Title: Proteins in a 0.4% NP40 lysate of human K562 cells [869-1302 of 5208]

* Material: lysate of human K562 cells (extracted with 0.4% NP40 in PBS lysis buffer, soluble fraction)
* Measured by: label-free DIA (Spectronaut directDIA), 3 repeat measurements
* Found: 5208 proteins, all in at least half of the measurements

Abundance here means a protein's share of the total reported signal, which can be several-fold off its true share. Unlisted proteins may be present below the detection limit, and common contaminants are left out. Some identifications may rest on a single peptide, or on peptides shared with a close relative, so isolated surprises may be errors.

* RAB11B – Ras-related protein Rab-11B: 230 ppm
* RPA2 – Replication protein A 32 kDa subunit: 230 ppm
* RTN3 – Reticulon-3: 230 ppm
* RAB1A – Ras-related protein Rab-1A: 230 ppm
* PTBP3 – Polypyrimidine tract-binding protein 3: 220 ppm
* APIP – Methylthioribulose-1-phosphate dehydratase: 220 ppm
* NQO1 – NAD(P)H dehydrogenase [quinone] 1: 220 ppm
* PNPT1 – Polyribonucleotide nucleotidyltransferase 1, mitochondrial: 220 ppm
* DNASE2 – Deoxyribonuclease-2-alpha: 220 ppm
* NUDT4 – Diphosphoinositol polyphosphate phosphohydrolase 2: 220 ppm
* ANP32E – Acidic leucine-rich nuclear phosphoprotein 32 family member E: 220 ppm
* PLXND1 – Plexin-D1: 220 ppm
* ARPC2 – Actin-related protein 2/3 complex subunit 2: 220 ppm
* RAB6C – Ras-related protein Rab-6C: 220 ppm
* NSF – Vesicle-fusing ATPase: 220 ppm
* NHERF1 – Na(+)/H(+) exchange regulatory cofactor NHE-RF1: 220 ppm
* COPG1 – Coatomer subunit gamma-1: 220 ppm
* ELOB – Elongin-B: 220 ppm
* USP10 – Ubiquitin carboxyl-terminal hydrolase 10: 220 ppm
* RNF214 – RING finger protein 214: 220 ppm
* ATP5MK – ATP synthase F(0) complex subunit k, mitochondrial: 220 ppm
* DNAJB11 – DnaJ homolog subfamily B member 11: 220 ppm
* CSTB – Cystatin-B: 220 ppm
* SEC61G – Protein transport protein Sec61 subunit gamma: 220 ppm
* MAPRE2 – Microtubule-associated protein RP/EB family member 2: 220 ppm
* NAA10 – N-alpha-acetyltransferase 10: 220 ppm
* MOGS – Mannosyl-oligosaccharide glucosidase: 220 ppm
* HSPA14 – Heat shock 70 kDa protein 14: 220 ppm
* PGLS – 6-phosphogluconolactonase: 220 ppm
* SMC2 – Structural maintenance of chromosomes protein 2: 220 ppm
* SRP14 – Signal recognition particle 14 kDa protein: 220 ppm
* RRM2 – Ribonucleoside-diphosphate reductase subunit M2: 220 ppm
* NDUFAB1 – Acyl carrier protein, mitochondrial: 220 ppm
* ATP5PF – ATP synthase peripheral stalk subunit F6, mitochondrial: 210 ppm
* GNB2 – Guanine nucleotide-binding protein G(I)/G(S)/G(T) subunit beta-2: 210 ppm
* CALB1 – Calbindin: 210 ppm
* EIF4E – Eukaryotic translation initiation factor 4E: 210 ppm
* SMS – Spermine synthase: 210 ppm
* MYL6 – Myosin light polypeptide 6: 210 ppm
* ATP5PB – ATP synthase peripheral stalk subunit b, mitochondrial: 210 ppm
* PGP – Glycerol-3-phosphate phosphatase: 210 ppm
* SH3BGRL – Adapter SH3BGRL: 210 ppm
* IARS2 – Isoleucine--tRNA ligase, mitochondrial: 210 ppm
* EHD1 – EH domain-containing protein 1: 210 ppm
* USO1 – General vesicular transport factor p115: 210 ppm
* EXOSC4 – Exosome complex component RRP41: 210 ppm
* DDX46 – Probable ATP-dependent RNA helicase DDX46: 210 ppm
* GGH – Gamma-glutamyl hydrolase: 210 ppm
* NNT – NAD(P) transhydrogenase, mitochondrial: 210 ppm
* DNM2 – Dynamin-2: 210 ppm
* KIF5B – Kinesin-1 heavy chain: 210 ppm
* PSMD12 – 26S proteasome non-ATPase regulatory subunit 12: 210 ppm
* RBX1 – E3 ubiquitin-protein ligase RBX1: 210 ppm
* GRSF1 – G-rich sequence factor 1: 210 ppm
* CA8 – Carbonic anhydrase-related protein: 210 ppm
* PIK3R5 – Phosphoinositide 3-kinase regulatory subunit 5: 210 ppm
* STAT5A – Signal transducer and activator of transcription 5A: 210 ppm
* NME2P1 – Putative nucleoside diphosphate kinase: 210 ppm
* GOT1 – Aspartate aminotransferase, cytoplasmic: 210 ppm
* LYPLA1 – Acyl-protein thioesterase 1: 210 ppm
* USP15 – Ubiquitin carboxyl-terminal hydrolase 15: 210 ppm
* TRAPPC3 – Trafficking protein particle complex subunit 3: 210 ppm
* EWSR1 – RNA-binding protein EWS: 210 ppm
* GSTK1 – Glutathione S-transferase kappa 1: 210 ppm
* DPY30 – Protein dpy-30 homolog: 210 ppm
* SRI – Sorcin: 210 ppm
* TRMT112 – Multifunctional methyltransferase subunit TRM112-like protein: 210 ppm
* XPO5 – Exportin-5: 210 ppm
* PGRMC2 – Membrane-associated progesterone receptor component 2: 210 ppm
* SAMSN1 – SAM domain-containing protein SAMSN-1: 210 ppm
* PFDN5 – Prefoldin subunit 5: 200 ppm
* PSMD8 – 26S proteasome non-ATPase regulatory subunit 8: 200 ppm
* TMEM258 – Dolichyl-diphosphooligosaccharide--protein glycosyltransferase subunit TMEM258: 200 ppm
* UBL4A – Ubiquitin-like protein 4A: 200 ppm
* CHCHD3 – MICOS complex subunit MIC19: 200 ppm
* ABHD14B – Putative protein-lysine deacylase ABHD14B: 200 ppm
* HEXA – Beta-hexosaminidase subunit alpha: 200 ppm
* LETM1 – Mitochondrial proton/calcium exchanger protein: 200 ppm
* PICALM – Phosphatidylinositol-binding clathrin assembly protein: 200 ppm
* MAT2B – Methionine adenosyltransferase 2 subunit beta: 200 ppm
* SNX1 – Sorting nexin-1: 200 ppm
* ALDH18A1 – Delta-1-pyrroline-5-carboxylate synthase: 200 ppm
* RPA3 – Replication protein A 14 kDa subunit: 200 ppm
* UQCRH – Cytochrome b-c1 complex subunit 6, mitochondrial: 200 ppm
* LSM2 – U6 snRNA-associated Sm-like protein LSm2: 200 ppm
* ACADVL – Very long-chain specific acyl-CoA dehydrogenase, mitochondrial: 200 ppm
* POTEF – POTE ankyrin domain family member F: 200 ppm
* CHORDC1 – Cysteine and histidine-rich domain-containing protein 1: 200 ppm
* PLIN2 – Perilipin-2: 200 ppm
* UGGT1 – UDP-glucose:glycoprotein glucosyltransferase 1: 200 ppm
* EBNA1BP2 – Probable rRNA-processing protein EBP2: 200 ppm
* TARDBP – TAR DNA-binding protein 43: 200 ppm
* ZNF207 – BUB3-interacting and GLEBS motif-containing protein ZNF207: 200 ppm
* SDHB – Succinate dehydrogenase [ubiquinone] iron-sulfur subunit, mitochondrial: 200 ppm
* REEP6 – Receptor expression-enhancing protein 6: 200 ppm
* BAG6 – Large proline-rich protein BAG6: 200 ppm
* SSR3 – Translocon-associated protein subunit gamma: 200 ppm
* HACD3 – Very-long-chain (3R)-3-hydroxyacyl-CoA dehydratase 3: 200 ppm
* PABPN1 – Polyadenylate-binding protein 2: 200 ppm
* OMA1 – Metalloendopeptidase OMA1, mitochondrial: 200 ppm
* CYRIB – CYFIP-related Rac1 interactor B: 200 ppm
* GEMIN5 – Gem-associated protein 5: 200 ppm
* ANXA6 – Annexin A6: 200 ppm
* SMC4 – Structural maintenance of chromosomes protein 4: 200 ppm
* BPNT1 – 3'(2'),5'-bisphosphate nucleotidase 1: 200 ppm
* COPG2 – Coatomer subunit gamma-2: 200 ppm
* COX6B1 – Cytochrome c oxidase subunit 6B1: 200 ppm
* SLC25A1 – Tricarboxylate transport protein, mitochondrial: 200 ppm
* PFDN2 – Prefoldin subunit 2: 200 ppm
* PFDN1 – Prefoldin subunit 1: 200 ppm
* SARNP – SAP domain-containing ribonucleoprotein: 200 ppm
* TCERG1 – Transcription elongation regulator 1: 200 ppm
* DIAPH1 – Protein diaphanous homolog 1: 200 ppm
* AKR7A2 – Aflatoxin B1 aldehyde reductase member 2: 200 ppm
* WDR1 – WD repeat-containing protein 1: 200 ppm
* AFG3L2 – Mitochondrial inner membrane m-AAA protease component AFG3L2: 200 ppm
* IFITM3 – Interferon-induced transmembrane protein 3: 200 ppm
* PUF60 – Poly(U)-binding-splicing factor PUF60: 190 ppm
* EIF1B – Eukaryotic translation initiation factor 1b: 190 ppm
* TIMM44 – Mitochondrial import inner membrane translocase subunit TIM44: 190 ppm
* PPP3CA – Protein phosphatase 3 catalytic subunit alpha: 190 ppm
* OXSR1 – Serine/threonine-protein kinase OSR1: 190 ppm
* PSMB2 – Proteasome subunit beta type-2: 190 ppm
* GUSB – Beta-glucuronidase: 190 ppm
* IMPA1 – Inositol monophosphatase 1: 190 ppm
* STXBP2 – Syntaxin-binding protein 2: 190 ppm
* RANBP2 – E3 SUMO-protein ligase RanBP2: 190 ppm
* SRPRB – Signal recognition particle receptor subunit beta: 190 ppm
* FDFT1 – Squalene synthase: 190 ppm
* PMPCA – Mitochondrial-processing peptidase subunit alpha: 190 ppm
* GBE1 – 1,4-alpha-glucan-branching enzyme: 190 ppm
* DIABLO – Diablo IAP-binding mitochondrial protein: 190 ppm
* HNRNPUL2 – Heterogeneous nuclear ribonucleoprotein U-like protein 2: 190 ppm
* ISOC1 – Isochorismatase domain-containing protein 1: 190 ppm
* PLBD2 – Putative phospholipase B-like 2: 190 ppm
* CYB5R3 – NADH-cytochrome b5 reductase 3: 190 ppm
* HK2 – Hexokinase-2: 190 ppm
* MRI1 – Methylthioribose-1-phosphate isomerase: 190 ppm
* ARF6 – ADP-ribosylation factor 6: 190 ppm
* LARP1 – La-related protein 1: 190 ppm
* BAG2 – BAG family molecular chaperone regulator 2: 190 ppm
* RFC4 – Replication factor C subunit 4: 190 ppm
* HM13 – Signal peptide peptidase: 190 ppm
* ACTR1A – Alpha-centractin: 190 ppm
* ATP5MF – ATP synthase F(0) complex subunit f, mitochondrial: 190 ppm
* SNRNP200 – U5 small nuclear ribonucleoprotein 200 kDa helicase: 190 ppm
* ATXN10 – Ataxin-10: 190 ppm
* LNPEP – Leucyl-cystinyl aminopeptidase: 190 ppm
* QDPR – Dihydropteridine reductase: 190 ppm
* ELOC – Elongin-C: 190 ppm
* HDHD5 – Haloacid dehalogenase-like hydrolase domain-containing 5: 190 ppm
* ZPR1 – Zinc finger protein ZPR1: 190 ppm
* YBX3 – Y-box-binding protein 3: 190 ppm
* TK1 – Thymidine kinase, cytosolic: 190 ppm
* TPM1 – Tropomyosin alpha-1 chain: 190 ppm
* TRMT10C – tRNA methyltransferase 10 homolog C: 190 ppm
* CHMP5 – Charged multivesicular body protein 5: 190 ppm
* ARL8B – ADP-ribosylation factor-like protein 8B: 190 ppm
* RAD50 – DNA repair protein RAD50: 190 ppm
* H1-5 – Histone H1.5: 190 ppm
* NUP210 – Nuclear pore membrane glycoprotein 210: 190 ppm
* SCLT1 – Sodium channel and clathrin linker 1: 190 ppm
* COMTD1 – Catechol O-methyltransferase domain-containing protein 1: 190 ppm
* STX7 – Syntaxin-7: 190 ppm
* JUP – Junction plakoglobin: 190 ppm
* GLRX5 – Glutaredoxin-related protein 5, mitochondrial: 190 ppm
* UCHL3 – Ubiquitin carboxyl-terminal hydrolase isozyme L3: 190 ppm
* DDX23 – Probable ATP-dependent RNA helicase DDX23: 190 ppm
* RFC5 – Replication factor C subunit 5: 180 ppm
* ACACA – Acetyl-CoA carboxylase 1: 180 ppm
* ADD2 – Beta-adducin: 180 ppm
* KBTBD2 – Kelch repeat and BTB domain-containing protein 2: 180 ppm
* THOC2 – THO complex subunit 2: 180 ppm
* PPA2 – Inorganic pyrophosphatase 2, mitochondrial: 180 ppm
* UMPS – Uridine 5'-monophosphate synthase: 180 ppm
* CLUH – Clustered mitochondria protein homolog: 180 ppm
* CDK11B – Cyclin-dependent kinase 11B: 180 ppm
* PSMD9 – 26S proteasome non-ATPase regulatory subunit 9: 180 ppm
* NDUFS3 – NADH dehydrogenase [ubiquinone] iron-sulfur protein 3, mitochondrial: 180 ppm
* TPMT – Thiopurine S-methyltransferase: 180 ppm
* MRPS22 – Small ribosomal subunit protein mS22: 180 ppm
* CCAR2 – Cell cycle and apoptosis regulator protein 2: 180 ppm
* RAB14 – Ras-related protein Rab-14: 180 ppm
* SRP54 – Signal recognition particle subunit SRP54: 180 ppm
* PRPF6 – Pre-mRNA-processing factor 6: 180 ppm
* NDUFB10 – NADH dehydrogenase [ubiquinone] 1 beta subcomplex subunit 10: 180 ppm
* H2AZ1/H2AZ2 – Histone H2A.Z: 180 ppm
* ATP6V0D1 – V-type proton ATPase subunit d 1: 180 ppm
* HGH1 – Protein HGH1 homolog: 180 ppm
* PDCD5 – Programmed cell death protein 5: 180 ppm
* MAPK15 – Mitogen-activated protein kinase 15: 180 ppm
* DNAJC9 – DnaJ homolog subfamily C member 9: 180 ppm
* SUCLG1 – Succinate--CoA ligase [ADP/GDP-forming] subunit alpha, mitochondrial: 180 ppm
* TES – Testin: 180 ppm
* MTHFD1L – Monofunctional C1-tetrahydrofolate synthase, mitochondrial: 180 ppm
* MOB1B/MOB1A – MOB kinase activator 1B: 180 ppm
* FAF1 – FAS-associated factor 1: 180 ppm
* NT5C2 – Cytosolic purine 5'-nucleotidase: 180 ppm
* ARL6IP5 – PRA1 family protein 3: 180 ppm
* EIF3L – Eukaryotic translation initiation factor 3 subunit L: 180 ppm
* PC – Pyruvate carboxylase, mitochondrial: 180 ppm
* UBR4 – E3 ubiquitin-protein ligase UBR4: 180 ppm
* NAPRT – Nicotinate phosphoribosyltransferase: 180 ppm
* GSPT2 – Eukaryotic peptide chain release factor GTP-binding subunit ERF3B: 180 ppm
* SURF4 – Surfeit locus protein 4: 180 ppm
* CTTN – Src substrate cortactin: 180 ppm
* DNAJA1 – DnaJ homolog subfamily A member 1: 170 ppm
* DPM3 – Dolichol-phosphate mannosyltransferase subunit 3: 170 ppm
* CTSZ – Cathepsin Z: 170 ppm
* SELENBP1 – Methanethiol oxidase: 170 ppm
* CPOX – Oxygen-dependent coproporphyrinogen-III oxidase, mitochondrial: 170 ppm
* PRPF8 – Pre-mRNA-processing-splicing factor 8: 170 ppm
* LSM7 – U6 snRNA-associated Sm-like protein LSm7: 170 ppm
* RFC2 – Replication factor C subunit 2: 170 ppm
* SRSF6 – Serine/arginine-rich splicing factor 6: 170 ppm
* ZMPSTE24 – CAAX prenyl protease 1 homolog: 170 ppm
* DYNC1LI1 – Cytoplasmic dynein 1 light intermediate chain 1: 170 ppm
* CTH – Cystathionine gamma-lyase: 170 ppm
* NUP214 – Nuclear pore complex protein Nup214: 170 ppm
* NUDCD1 – NudC domain-containing protein 1: 170 ppm
* AP1G1 – AP-1 complex subunit gamma-1: 170 ppm
* DYNLRB1 – Dynein light chain roadblock-type 1: 170 ppm
* INPP5F – Phosphatidylinositide phosphatase SAC2: 170 ppm
* NAPG – Gamma-soluble NSF attachment protein: 170 ppm
* SUCLA2 – Succinate--CoA ligase [ADP-forming] subunit beta, mitochondrial: 170 ppm
* RPL21 – Large ribosomal subunit protein eL21: 170 ppm
* CORO7 – Coronin-7: 170 ppm
* SNRPA – U1 small nuclear ribonucleoprotein A: 170 ppm
* TECR – Very-long-chain enoyl-CoA reductase: 170 ppm
* SPTBN1 – Spectrin beta chain, non-erythrocytic 1: 170 ppm
* VDAC3 – Non-selective voltage-gated ion channel VDAC3: 170 ppm
* HNRNPR – Heterogeneous nuclear ribonucleoprotein R: 170 ppm
* FKBP8 – Peptidyl-prolyl cis-trans isomerase FKBP8: 170 ppm
* LYAR – Cell growth-regulating nucleolar protein: 170 ppm
* RABEP2 – Rab GTPase-binding effector protein 2: 170 ppm
* GALK1 – Galactokinase: 170 ppm
* GFM1 – Elongation factor G, mitochondrial: 170 ppm
* CCAR1 – Cell division cycle and apoptosis regulator protein 1: 170 ppm
* BAX – Apoptosis regulator BAX: 170 ppm
* DDX19B – ATP-dependent RNA helicase DDX19B: 170 ppm
* MYDGF – Myeloid-derived growth factor: 170 ppm
* RPL36AL – Ribosomal protein eL42-like: 170 ppm
* TMEM97 – Sigma intracellular receptor 2: 170 ppm
* AP3B1 – AP-3 complex subunit beta-1: 170 ppm
* RAB2A – Ras-related protein Rab-2A: 170 ppm
* EMC1 – ER membrane protein complex subunit 1: 170 ppm
* RPA1 – Replication protein A 70 kDa DNA-binding subunit: 170 ppm
* RPS6KA5/RPS6KA4 – Ribosomal protein S6 kinase alpha-5: 170 ppm
* TSR1 – Pre-rRNA-processing protein TSR1 homolog: 170 ppm
* NUP93 – Nuclear pore complex protein Nup93: 170 ppm
* MTREX – Exosome RNA helicase MTR4: 170 ppm
* CAPZA2 – F-actin-capping protein subunit alpha-2: 170 ppm
* EXOSC6 – Exosome complex component MTR3: 170 ppm
* LTA4H – Leukotriene A-4 hydrolase: 170 ppm
* MIEN1 – Migration and invasion enhancer 1: 170 ppm
* RNPEP – Aminopeptidase B: 170 ppm
* FECH – Ferrochelatase, mitochondrial: 170 ppm
* AKR1D1 – Aldo-keto reductase family 1 member D1: 170 ppm
* FTL – Ferritin light chain: 170 ppm
* TRMT2A – tRNA (uracil-5-)-methyltransferase homolog A: 170 ppm
* ANK1 – Ankyrin-1: 170 ppm
* HMGCS1 – Hydroxymethylglutaryl-CoA synthase, cytoplasmic: 170 ppm
* DAZAP1 – DAZ-associated protein 1: 170 ppm
* APMAP – Adipocyte plasma membrane-associated protein: 170 ppm
* NIPSNAP2 – Protein NipSnap homolog 2: 170 ppm
* CIRBP – Cold-inducible RNA-binding protein: 160 ppm
* DSTN – Destrin: 160 ppm
* GPX4 – Phospholipid hydroperoxide glutathione peroxidase GPX4: 160 ppm
* CCS – Copper chaperone for superoxide dismutase: 160 ppm
* GALM – Galactose mutarotase: 160 ppm
* URM1 – Ubiquitin-related modifier 1: 160 ppm
* MBD2 – Methyl-CpG-binding domain protein 2: 160 ppm
* DEK – Protein DEK: 160 ppm
* H1-10 – Histone H1.10: 160 ppm
* CNBP – CCHC-type zinc finger nucleic acid binding protein: 160 ppm
* MAPK3 – Mitogen-activated protein kinase 3: 160 ppm
* PFDN6 – Prefoldin subunit 6: 160 ppm
* TOMM34 – Mitochondrial import receptor subunit TOM34: 160 ppm
* PITPNB – Phosphatidylinositol transfer protein beta isoform: 160 ppm
* ALDH1B1 – Aldehyde dehydrogenase X, mitochondrial: 160 ppm
* TXNDC17 – Thioredoxin domain-containing protein 17: 160 ppm
* TMED10 – Transmembrane emp24 domain-containing protein 10: 160 ppm
* NDUFB1 – NADH dehydrogenase [ubiquinone] 1 beta subcomplex subunit 1: 160 ppm
* MESD – LRP chaperone MESD: 160 ppm
* CNN2 – Calponin-2: 160 ppm
* PRPF3 – U4/U6 small nuclear ribonucleoprotein Prp3: 160 ppm
* PPP1CB – Serine/threonine-protein phosphatase PP1-beta catalytic subunit: 160 ppm
* HK1 – Hexokinase-1: 160 ppm
* GLB1 – Beta-galactosidase: 160 ppm
* DCTN1 – Dynactin subunit 1: 160 ppm
* TOMM22 – Mitochondrial import receptor subunit TOM22 homolog: 160 ppm
* SNRPC – U1 small nuclear ribonucleoprotein C: 160 ppm
* CBFB – Core-binding factor subunit beta: 160 ppm
* ZW10 – Centromere/kinetochore protein zw10 homolog: 160 ppm
* SRSF11 – Serine/arginine-rich splicing factor 11: 160 ppm
* CD63 – CD63 antigen: 160 ppm
* EXOSC3 – Exosome complex component RRP40: 160 ppm
* TFG – Protein TFG: 160 ppm
* SAR1B – Small COPII coat GTPase SAR1B: 160 ppm
* QNG1 – Queuosine 5'-phosphate N-glycosylase/hydrolase: 160 ppm
* RAC1 – Ras-related C3 botulinum toxin substrate 1: 160 ppm
* QKI – KH domain-containing RNA-binding protein QKI: 160 ppm
* GLUL – Glutamine synthetase: 160 ppm
* SRSF9 – Serine/arginine-rich splicing factor 9: 160 ppm
* RAVER1 – Ribonucleoprotein PTB-binding 1: 160 ppm
* FAM162A – Protein FAM162A: 160 ppm
* ABCA7 – Phospholipid-transporting ATPase ABCA7: 160 ppm
* WDR12 – Ribosome biogenesis protein WDR12: 160 ppm
* PRPS1 – Ribose-phosphate pyrophosphokinase 1: 160 ppm
* SNRPB2 – U2 small nuclear ribonucleoprotein B'': 160 ppm
* RPS23 – Small ribosomal subunit protein uS12: 160 ppm
* THUMPD1 – THUMP domain-containing protein 1: 160 ppm
* CSTF3 – Cleavage stimulation factor subunit 3: 160 ppm
* SMAP2 – Stromal membrane-associated protein 2: 160 ppm
* RRM1 – Ribonucleoside-diphosphate reductase large subunit: 160 ppm
* CISD2 – CDGSH iron-sulfur domain-containing protein 2: 160 ppm
* SF3A2 – Splicing factor 3A subunit 2: 160 ppm
* FERMT3 – Fermitin family homolog 3: 160 ppm
* MAPRE3 – Microtubule-associated protein RP/EB family member 3: 160 ppm
* SEC22B – Vesicle-trafficking protein SEC22b: 160 ppm
* CZIB – CXXC motif containing zinc binding protein: 160 ppm
* SMARCA4 – SWI/SNF-related matrix-associated actin-dependent regulator of chromatin subfamily A member 4: 150 ppm
* PRCP – Lysosomal Pro-X carboxypeptidase: 150 ppm
* ICAM1 – Intercellular adhesion molecule 1: 150 ppm
* FUBP3 – Far upstream element-binding protein 3: 150 ppm
* TMEM109 – Voltage-gated monoatomic cation channel TMEM109: 150 ppm
* HIGD1A – HIG1 domain family member 1A, mitochondrial: 150 ppm
* GNAI3 – Guanine nucleotide-binding protein G(i) subunit alpha-3: 150 ppm
* NDUFS7 – NADH dehydrogenase [ubiquinone] iron-sulfur protein 7, mitochondrial: 150 ppm
* CTNNBL1 – Beta-catenin-like protein 1: 150 ppm
* SEPTIN11 – Septin-11: 150 ppm
* ACO1 – Cytoplasmic aconitate hydratase: 150 ppm
* SRRM2 – Serine/arginine repetitive matrix protein 2: 150 ppm
* CHMP4B – Charged multivesicular body protein 4b: 150 ppm
* GSR – Glutathione reductase, mitochondrial: 150 ppm
* GET4 – Golgi to ER traffic protein 4 homolog: 150 ppm
* MSH6 – DNA mismatch repair protein Msh6: 150 ppm
* MCCC2 – Methylcrotonoyl-CoA carboxylase beta chain, mitochondrial: 150 ppm
* GRB2 – Growth factor receptor-bound protein 2: 150 ppm
* MYBBP1A – Myb-binding protein 1A: 150 ppm
* DYNLL1 – Dynein light chain 1, cytoplasmic: 150 ppm
* EMC2 – ER membrane protein complex subunit 2: 150 ppm
* CASP3 – Caspase-3: 150 ppm
* HCFC1 – Host cell factor 1: 150 ppm
* GNPDA1 – Glucosamine-6-phosphate deaminase 1: 150 ppm
* PCYT2 – Ethanolamine-phosphate cytidylyltransferase: 150 ppm
* G3BP2 – Ras GTPase-activating protein-binding protein 2: 150 ppm
* STOM – Stomatin: 150 ppm
* FAM136A – Protein FAM136A: 150 ppm
* NSFL1C – NSFL1 cofactor p47: 150 ppm
* LYPLAL1 – Lysophospholipase-like protein 1: 150 ppm
* ATP6V1E1 – V-type proton ATPase subunit E 1: 150 ppm
* CD2AP – CD2-associated protein: 150 ppm
* RDH13 – Retinol dehydrogenase 13: 150 ppm
* RBM4 – RNA-binding protein 4: 150 ppm
* CDK6 – Cyclin-dependent kinase 6: 150 ppm
* RAB6A – Ras-related protein Rab-6A: 150 ppm
* PTRHD1 – Putative peptidyl-tRNA hydrolase PTRHD1: 150 ppm
* SNX2 – Sorting nexin-2: 150 ppm
* TOMM70 – Mitochondrial import receptor subunit TOM70: 150 ppm
* PLEC – Plectin: 150 ppm
* DTYMK – Thymidylate kinase: 150 ppm
* IST1 – IST1 homolog: 150 ppm
* SRRT – Serrate RNA effector molecule homolog: 150 ppm
* TSFM – Elongation factor Ts, mitochondrial: 150 ppm
* EDF1 – Endothelial differentiation-related factor 1: 150 ppm
* TBCB – Tubulin-folding cofactor B: 150 ppm
* SEC23B – Protein transport protein Sec23B: 150 ppm
* EPS15 – Epidermal growth factor receptor substrate 15: 150 ppm
* DNAJC8 – DnaJ homolog subfamily C member 8: 150 ppm
* PRKACA – cAMP-dependent protein kinase catalytic subunit alpha: 150 ppm
* RTRAF – RNA transcription, translation and transport factor protein: 150 ppm
* HCCS – Holocytochrome c-type synthase: 150 ppm
* EXOSC8 – Exosome complex component RRP43: 150 ppm
* PSMF1 – Proteasome inhibitor PI31 subunit: 150 ppm
* PIN1 – Peptidyl-prolyl cis-trans isomerase NIMA-interacting 1: 150 ppm
* HDLBP – Vigilin: 150 ppm
* ADD1 – Alpha-adducin: 150 ppm
* DNPEP – Aspartyl aminopeptidase: 150 ppm
* DDX42 – ATP-dependent RNA helicase DDX42: 150 ppm
* SUMF2 – Inactive C-alpha-formylglycine-generating enzyme 2: 150 ppm
* ELAVL1 – ELAV-like protein 1: 150 ppm
* PGM3 – Phosphoacetylglucosamine mutase: 140 ppm
* SMARCC2 – SWI/SNF complex subunit SMARCC2: 140 ppm
* LUC7L – Putative RNA-binding protein Luc7-like 1: 140 ppm
* EBP – 3-beta-hydroxysteroid-Delta(8),Delta(7)-isomerase: 140 ppm
* ARL6IP1 – ADP-ribosylation factor-like protein 6-interacting protein 1: 140 ppm
* STAU1 – Double-stranded RNA-binding protein Staufen homolog 1: 140 ppm
* MYO18A – Unconventional myosin-XVIIIa: 140 ppm
* CRK – Adapter molecule crk: 140 ppm
* SF3B4 – Splicing factor 3B subunit 4: 140 ppm
* ATP6V1G1 – V-type proton ATPase subunit G 1: 140 ppm
* PEPD – Xaa-Pro dipeptidase: 140 ppm
* GALE – UDP-glucose 4-epimerase: 140 ppm
* SLC25A13 – Electrogenic aspartate/glutamate antiporter SLC25A13, mitochondrial: 140 ppm
* MRPS27 – Small ribosomal subunit protein mS27: 140 ppm
* MRE11 – Double-strand break repair protein MRE11: 140 ppm
* COPS8 – COP9 signalosome complex subunit 8: 140 ppm
* C11orf98 – Uncharacterized protein C11orf98: 140 ppm
* UFD1 – Ubiquitin recognition factor in ER-associated degradation protein 1: 140 ppm
* FAM98B – Protein FAM98B: 140 ppm
* SLC25A4 – ADP/ATP translocase 1: 140 ppm
* STK26 – Serine/threonine-protein kinase 26: 140 ppm
* HDDC2 – 5'-deoxynucleotidase HDDC2: 140 ppm
* PIAS4 – E3 SUMO-protein ligase PIAS4: 140 ppm
* DNAJC2 – DnaJ homolog subfamily C member 2: 140 ppm
* ALYREF – THO complex subunit 4: 140 ppm
* COX7A2 – Cytochrome c oxidase subunit 7A2, mitochondrial: 140 ppm
* ATP1B3 – Sodium/potassium-transporting ATPase subunit beta-3: 140 ppm
* TRIP6 – Thyroid receptor-interacting protein 6: 140 ppm
* DNAAF5 – Dynein axonemal assembly factor 5: 140 ppm
* UFC1 – Ubiquitin-fold modifier-conjugating enzyme 1: 140 ppm
* PRPF40A – Pre-mRNA-processing factor 40 homolog A: 140 ppm
* FHOD1 – FH1/FH2 domain-containing protein 1: 140 ppm
* LUC7L2 – Putative RNA-binding protein Luc7-like 2: 140 ppm
* PPP4C – Serine/threonine-protein phosphatase 4 catalytic subunit: 140 ppm
* CPSF6 – Cleavage and polyadenylation specificity factor subunit 6: 140 ppm
* AGK – Acylglycerol kinase, mitochondrial: 140 ppm
* MRPS34 – Small ribosomal subunit protein mS34: 140 ppm
* ACSL3 – Fatty acid CoA ligase Acsl3: 140 ppm
* RAB21 – Ras-related protein Rab-21: 140 ppm
* SART3 – Spliceosome associated factor 3, U4/U6 recycling protein: 140 ppm
* SNX5 – Sorting nexin-5: 140 ppm
* DNM1L – Dynamin-1-like protein: 140 ppm
* AASDHPPT – L-aminoadipate-semialdehyde dehydrogenase-phosphopantetheinyl transferase: 140 ppm
* GNS – N-acetylglucosamine-6-sulfatase: 140 ppm
* SRPRA – Signal recognition particle receptor subunit alpha: 140 ppm
* COX7C – Cytochrome c oxidase subunit 7C, mitochondrial: 140 ppm
* NDUFB11 – NADH dehydrogenase [ubiquinone] 1 beta subcomplex subunit 11, mitochondrial: 140 ppm
* CKAP5 – Cytoskeleton-associated protein 5: 140 ppm
* PPP5C – Serine/threonine-protein phosphatase 5: 140 ppm
* SOD2 – Superoxide dismutase [Mn], mitochondrial: 140 ppm
* HGS – Hepatocyte growth factor-regulated tyrosine kinase substrate: 140 ppm
* CSNK2A2 – Casein kinase II subunit alpha': 140 ppm